Plasmodium falciparum PF3D7_1457700, Large ribosomal subunit nuclear export factor, putative

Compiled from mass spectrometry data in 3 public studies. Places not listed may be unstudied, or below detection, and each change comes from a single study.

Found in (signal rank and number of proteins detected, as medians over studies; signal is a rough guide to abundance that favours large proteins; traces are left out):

- asexual blood stage (Plasmodium falciparum with Homo sapiens); rank 2000 of 5900 (1 study)
- cultured cells; rank 1800 of 3800 (2 studies, 810 to 2700)
- gametocytes; rank 2000 of 4300 (1 study)